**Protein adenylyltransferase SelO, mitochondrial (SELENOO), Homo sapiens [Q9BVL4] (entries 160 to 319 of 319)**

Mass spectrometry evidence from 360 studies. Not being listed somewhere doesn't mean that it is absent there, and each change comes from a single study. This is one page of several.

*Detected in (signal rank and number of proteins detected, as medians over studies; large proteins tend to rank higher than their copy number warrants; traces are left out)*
HaCaT cells	no. 4600 of 8400 (3 studies, 4400 to 5100)
HT-29 cells	no. 4600 of 8300 (4 studies, 3400 to 5500)
cholangiocytes	no. 4300 of 7500 (1 study)
CD34+ hematopoietic stem/progenitor cells	no. 4200 of 7000 (1 study)
retinal pigment epithelium	no. 4200 of 7100 (1 study)
mobilized peripheral blood CD34+ cells	no. 4600 of 8300 (1 study)
skin organoid epidermis	no. 4200 of 7100 (1 study)
PANC-1 cells	no. 4500 of 7800 (3 studies, 3800 to 5000)
K029A cells	no. 4100 of 6600 (1 study)
lymphoma cell lines	no. 4800 of 9100 (1 study)
hepatic stellate cells	no. 4000 of 6400 (1 study)
kidney tubular epithelial cells	no. 4900 of 9200 (1 study)
MV4-11 cells	no. 4600 of 8100 (2 studies, 4300 to 4800)
low-grade serous ovarian carcinoma cell lines	no. 3800 of 5500 (1 study)
foreskin fibroblasts	no. 4800 of 9000 (1 study)
MelJuSo cells	no. 4200 of 6700 (1 study)
MRC-5 cells (Homo sapiens with Simian adenovirus Y25 with Severe acute respiratory syndrome coronavirus 2)	no. 3900 of 5900 (1 study)
left ventricle	no. 4000 of 6100 (2 studies, 3100 to 5000)
bronchial epithelial cells (Homo sapiens with Severe acute respiratory syndrome-related coronavirus)	no. 3800 of 5400 (1 study)
NCI-H1975 cells	no. 4600 of 7900 (1 study)
CD4+ T cells	no. 4500 of 7700 (1 study)
Ramos cells	no. 4200 of 6700 (2 studies, 4200 to 4300)
MRC-5 cells	no. 4000 of 5900 (1 study)
U1 cells (Homo sapiens with Human immunodeficiency virus 1)	no. 4200 of 6400 (1 study)
Merkel cell carcinoma xenograft tumor (Homo sapiens with Mus musculus)	no. 5400 of 11000 (1 study)
U-87 MG cells	no. 4500 of 7400 (1 study)
glioblastoma cells	no. 4400 of 7200 (3 studies, 2400 to 4900)
SEM cells	no. 4700 of 8100 (1 study)
BT-549 cells	no. 4500 of 7500 (1 study)
KYSE-270 cells	no. 4800 of 8300 (1 study)
skin tumor	no. 4200 of 6500 (1 study)
H1299 cells	no. 4600 of 7500 (2 studies, 3800 to 5400)
lung	no. 5200 of 9800 (2 studies, 4400 to 6100)
SW620 cells	no. 4400 of 7000 (2 studies, 4400 to 4500)
HaCaT cells (Homo sapiens with Human alphaherpesvirus 1)	no. 4300 of 6600 (1 study)
SaOS-2 cells	no. 4500 of 7000 (1 study)
HPAC cells	no. 4200 of 6100 (1 study)
cancer cell lines	no. 4600 of 7300 (1 study)
SW480 cells	no. 4500 of 6900 (5 studies, 3100 to 5700)
leukemic stem/progenitor cells	no. 4800 of 7800 (1 study)
BT-474 cells	no. 4800 of 8000 (2 studies, 4100 to 5500)
NCI-H2030 cells	no. 4300 of 6200 (1 study)
synovial fibroblasts	no. 4200 of 6000 (1 study)
BJ-5ta cells	no. 4400 of 6400 (1 study)
LNCaP cells	no. 5100 of 8800 (1 study)
pancreatic islets	no. 4600 of 6900 (1 study)
induced pluripotent stem cells	no. 4900 of 7800 (6 studies, 3900 to 6200)
H460 cells	no. 4500 of 6500 (1 study)
breast	no. 4700 of 7300 (1 study)
Calu-3 cells (Homo sapiens with Severe acute respiratory syndrome coronavirus 2)	no. 4800 of 7500 (2 studies, 4700 to 5000)
SK-N-BE(2) cells	no. 4900 of 7600 (1 study)
induced neurons	no. 5200 of 8700 (2 studies, 3600 to 6900)
A2780 cells	no. 4800 of 7300 (1 study)
Huh7 cells (Homo sapiens with Severe acute respiratory syndrome coronavirus 2)	no. 4900 of 7600 (1 study)
MEG-01 cells	no. 4800 of 7400 (1 study)
COR-L24 cells	no. 5200 of 8500 (1 study)
embryonic stem cells	no. 5500 of 9300 (2 studies, 5400 to 5500)
Calu-3 cells	no. 4900 of 7400 (2 studies, 4800 to 5000)
Ishikawa cells	no. 4700 of 6800 (1 study)
PC-3 cells	no. 5000 of 7600 (3 studies, 4800 to 5600)
RC-K8 cells	no. 5100 of 7800 (1 study)
Jurkat cells	no. 5000 of 7500 (5 studies, 3900 to 5600)
Caco-2 cells (Homo sapiens with Severe acute respiratory syndrome coronavirus 2)	no. 5000 of 7400 (1 study)
H441 cells	no. 5100 of 7700 (2 studies, 5000 to 5200)
A549 cells	no. 5200 of 8000 (8 studies, middle half 4700 to 5400)
ovarian tumor	no. 5000 of 7300 (3 studies, 3800 to 5900)
JJN-3 cells	no. 5400 of 8400 (1 study)
U2OS cells	no. 5100 of 7600 (7 studies, 3100 to 5200)
ARPE-19 cells	no. 5300 of 8300 (1 study)
iPSC-derived dopaminergic neurons	no. 5500 of 8800 (1 study)
NALM-6 cells	no. 5300 of 8100 (1 study)
BT-20 cells	no. 5300 of 8100 (1 study)
SH-SY5Y cells	no. 5800 of 9400 (5 studies, 5100 to 6000)
embryoid bodies	no. 5900 of 9500 (1 study)
TT cells	no. 5400 of 8100 (1 study)
A549 cells (Homo sapiens with Influenza A virus)	no. 5700 of 8800 (2 studies, 5600 to 5800)
colorectal tumor	no. 6100 of 10000 (1 study)
OPM-2 cells	no. 5600 of 8100 (1 study)
PSN1 cells	no. 6000 of 8900 (1 study)
iPSC-derived cardiomyocytes	no. 6700 of 11000 (1 study)
A375 cells	no. 6100 of 9000 (1 study)

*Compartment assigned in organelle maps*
mitochondrion	HEK293 cells

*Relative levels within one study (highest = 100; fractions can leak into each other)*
SUM185PE cells 100, HCC2157 cells 95, MDA-MB-453 cells 68, MDA-MB-468 cells 63, down to HCC1937 cells 46
hepatocytes 100, liver sinusoidal endothelial cells 8, Kupffer cells 5, hepatic stellate cells 2
G-361 cells 100, SK-MEL-3 cells 60, SH-4 cells 50, SK-MEL-1 cells 39, down to A375 cells 24
Kasumi-10 cells 100, COG-LL-317 cells 51, MN-60 cells 49, 380 cells 47, down to MHH-CALL-2 cells 21

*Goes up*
adipocytes differentiated in culture from stromal vascular fraction cells of human subcutaneous adipose tissue; rosiglitazone vs solvent control: 1.7× (n=7)
human HCC827 lung adenocarcinoma cells; gefitinib-resistant HCC827/GR vs parental HCC827: 2.7× (n=3)
induced hepatocytes differentiated from human iPSCs in culture vs human induced pluripotent stem cells; induced hepatocytes vs iPSCs, both control: 2× (n=5)
H9 human embryonic stem cells differentiating into induced neurons by NGN2 induction; day 2 vs day 0 of neuronal differentiation: 1.7× (n=2)
human iPSC-derived cells carrying doxycycline-inducible NGN2, cultured feeder-free; day 7 of neuronal induction vs undifferentiated iPSCs: 1.6× (n=3)
human iPSC-derived cells carrying doxycycline-inducible NGN2, cultured feeder-free; day 14 of neuronal induction vs undifferentiated iPSCs: 1.6× (n=3)
human iPSC-derived cardiomyocytes; day 60 vs day 5 of maturation, wild type: 3.8× (n=3)
human iPSC-derived endothelial cells vs human induced pluripotent stem cells; iPSC-derived endothelial cells (day 21) vs undifferentiated iPSCs: 2.7× (n=3)
human induced pluripotent stem cells differentiated into keratinocytes in culture; day 17 of differentiation vs day 0: 2.9× (n=5)
human KOLF2.1J iPSCs differentiated into neurons in culture; day 3 of neuronal differentiation vs undifferentiated iPSCs: 1.7× (n=5)
human Ff-I01 iPSCs differentiated into hepatocyte-like cells in 2D culture; day 13 of differentiation vs day 0 iPSCs: 1.6× (n=3)
human Ff-I01 iPSCs differentiated into hepatocyte-like cells in 2D culture; day 17 of differentiation vs day 0 iPSCs: 3.1× (n=2)
human Ff-I01 iPSCs differentiated into hepatocyte-like cells in 2D culture; day 21 of differentiation vs day 0 iPSCs: 1.6× (n=3)
iPSC-derived kidney organoids at day 25 of differentiation; hypoxia (1% O2, 48 h) then 5-day normoxic recovery vs normoxia at day 25: 1.7× (n=4)
human MCF-7 breast cancer cells FACS-sorted from 3D spheroids; co-culture with neural progenitor cells vs spheroids alone: 1.5× (n=4)
human MDA-MB-231 breast cancer cells; palbociclib (7 days) vs DMSO, serum-free medium for the last 24 h: 1.4× (n=3)
human RPE1 cells arrested in G1 with palbociclib; palbociclib alone (enlarged) vs palbociclib plus Torin1 for 6 days: 1.5× (n=3)
PMA-differentiated human THP-1 macrophages; MVA infection (12 h) vs mock-infected (12 h): 1.3× (n=2)
human naive pluripotent stem cells differentiated in 2D culture toward trophectoderm; 2% DMSO vs N2B27 medium without DMSO: 1.5×

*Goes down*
human 22Rv1 prostate cancer cells; PeS-9 (4 µM, 48 h) vs DMSO vehicle: 3.1× (n=3)
human A375 melanoma cells; CR-1-31-B (10 nM, 36 h) vs DMSO: 1.7× (n=4)
BRAF-inhibitor-resistant human A375R melanoma cells selected with PLX4032 vs human A375 melanoma cells; BRAF-inhibitor-resistant A375R vs parental A375, both DMSO-treated: 1.6× (n=4)
primary B cells isolated from human peripheral blood and cultured; EBV infection (2 days) vs uninfected: 1.3× (n=3)
primary B cells isolated from human peripheral blood and cultured; EBV infection (4 days) vs uninfected: 1.5× (n=3)
brain organoids derived from human induced pluripotent stem cells; prototypic OROV BeAn infection vs mock: 1.8× (n=3)
brain organoids derived from human induced pluripotent stem cells; novel reassortant OROV infection vs mock: 1.6× (n=3)
10-week cortical organoids differentiated from human induced pluripotent stem cells vs human induced pluripotent stem cells (UCLiOO017-A-1 line); cortical organoids (IDMA medium) vs undifferentiated iPSCs: quantified only in iPSC (n=3)
cultured human cells; covalent PIN1 inhibitor CL41 vs DMSO: 1.3× (n=2)
laser-microdissected epithelial cells from human fallopian tube lesions and high-grade serous carcinoma; p53 signature vs FOXJ1-negative epithelium: 1.8× (n=5)
laser-microdissected epithelial cells from human fallopian tube lesions and high-grade serous carcinoma; invasive carcinoma vs FOXJ1-negative epithelium: 1.6× (n=6)
human HCT116 colon cancer cells; 40 µM berberine vs DMSO control: quantified only in control (n=3, technical repeats)
human HDMB03 Group 3 medulloblastoma cells; SMARCA4 knockdown vs control: 1.6× (n=4)
human HEK293 cells; ATP5F1B knockout vs wild type: 1.6× (n=3)
human HEK293T cells; chronic heat stress 39 °C for 4 days vs 37 °C, wild type: 1.5× (n=3)
human HEK293T cells; chronic heat stress 39 °C for 1 day vs 37 °C, Hsp90α knockout: 1.9× (n=3)
human HEK293T cells; chronic heat stress 39 °C for 4 days vs 37 °C, Hsp90α knockout: 2.1× (n=3)
human HEK293T cells; MLN4924 vs DMSO in complete medium: 2.3× (n=4)
human HT-1080 fibrosarcoma cells; elesclomol with CuCl2 vs vehicle (DMSO): 1.5× (n=3)
human HT-1080 cells; PSTK knockout vs wild type: 3.7× (n=5)
human Huh7.5 hepatoma cells transduced with lentivirus; Zika virus infection vs mock, in empty-vector control cells: 2.3× (n=4)
human Huh7.5 hepatoma cells transduced with lentivirus; dengue virus 2 infection vs mock, in empty-vector control cells: 2.8× (n=5)
proliferative early-passage human IMR90 lung fibroblasts; serum starvation (0.01% FBS, 1 day) vs complete medium: 1.5× (n=3)
H9 human embryonic stem cells differentiating into induced neurons by NGN2 induction; day 12 vs day 0 of neuronal differentiation: 1.4× (n=2)
day-12 induced neurons derived from human H9 embryonic stem cells; FAM134A/C double knockout vs wild type: 1.3× (n=3)
human induced pluripotent stem cells 201B7 vs human dermal fibroblasts HDF1388 in culture; iPSC 201B7 vs parental dermal fibroblasts: 1.8× (n=3)
human K029A melanoma cells; chronic BRAF-inhibitor resistant vs parental, both DMSO-treated: 3.6× (n=3)
liver tissue from patients with hepatocellular carcinoma; hepatocellular carcinoma tumor vs adjacent non-tumor tissue: 4.4× (n=124)
liver tissue of hepatocellular carcinoma patients; hepatocellular carcinoma tumor vs matched adjacent non-tumor tissue: 8.6× (n=8)
immune cell-depleted cell pellets (tumor, hepatocyte and stromal cells) from liver tissue of patients with hepatocellular carcinoma; hepatocellular carcinoma tumor vs adjacent non-tumorous liver: 2.5× (n=29)
human LUHMES cells differentiated towards neurons in culture; day 15 of differentiation vs day 0, wild type: 2.3× (n=3)
human MCF7 breast cancer cells; long-term estrogen-deprived (LTED) vs parental, both serum-starved and unstimulated: 2.4× (n=3)
human MCF7 breast cancer cells; long-term estrogen-deprived (LTED) cells in their own estrogen-free medium vs parental cells in normal medium: 2.4× (n=3)
human MCF7 breast cancer cells; long-term estrogen deprivation vs parental regular medium: 2× (n=3)
human MDA-MB-231 triple-negative breast cancer cells; TR-57 (150 nM, 48 h) vs DMSO vehicle: 1.7× (n=11)
human MM.1S multiple myeloma cells; E14 (1 µM, 18 h) vs DMSO: 1.5× (n=4)
primary human myotubes differentiated in culture from skeletal muscle myoblasts in serum-free medium; day 10 vs day 1 of differentiation, without IGF1: 1.9× (n=4)
primary human myotubes differentiated in culture from skeletal muscle myoblasts in serum-free medium; day 10 vs day 1 of differentiation, with IGF1: 1.6× (n=4)
human high-grade serous ovarian cancer cells; BCL2 inhibitor (72 h) vs DMSO: 1.6× (n=3)
human PC3 cells; compound T (48 h) vs DMSO: 1.8× (n=3)
human ReNcell neural stem cells differentiated into neurons; day 8 vs day 0 of neuronal induction, 2D culture: 1.4× (n=2)
in vitro differentiated human SGBS adipocytes; 10 µM TBBPA vs DMSO (4 days): 1.6× (n=4)
in vitro differentiated human SGBS adipocytes; 10 µM TBBPA vs DMSO (8 days): 2.5× (n=4)
in vitro differentiated human SGBS adipocytes; 10 µM TCBPA vs DMSO (8 days): 1.7× (n=4)
human SH-SY5Y neuroblastoma cells; differentiation for 10 days vs undifferentiated, wild type: 1.9× (n=3)
human SKOV3-IP1 ovarian cancer cells; 500 nM decitabine vs untreated: 4.2× (n=3)
human U-2 OS osteosarcoma cells; 32 °C vs 37 °C in non-silencing control cells: 1.5× (n=4)

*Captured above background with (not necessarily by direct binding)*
StcE E447D mucin pull-downs from human Capan-2 pancreatic cancer cell lysate vs human Capan-2 pancreatic cancer cell lysate; StcE E447D pull-down vs unenriched lysate: 17× (n=3)
GFP-Trap pull-downs from human HEK293 cells overexpressing EGFP-tagged constructs; EGFP-MAST1 truncation mast116 pull-down vs EGFP alone: 17× (n=3)
GFP-Trap pull-downs from human HEK293 cells overexpressing EGFP-tagged constructs; EGFP-MAST1 truncation mast168 pull-down vs EGFP alone: 20× (n=3)

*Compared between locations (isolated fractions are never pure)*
Homo sapiens; primary adipocytes vs stromal vascular fraction: 2.5× higher (n=7)
Homo sapiens; foreskin fibroblasts vs H9 embryonic stem cells: 1.4× higher (n=3)
Homo sapiens; immortalized HCMEC/D3 cells vs primary HBMVEC: 1.9× lower (n=3)
Homo sapiens; hepatic stellate cells vs hepatocytes: 32× lower (n=3)
Homo sapiens; liver sinusoidal endothelial cells vs hepatocytes: 13× lower (n=3)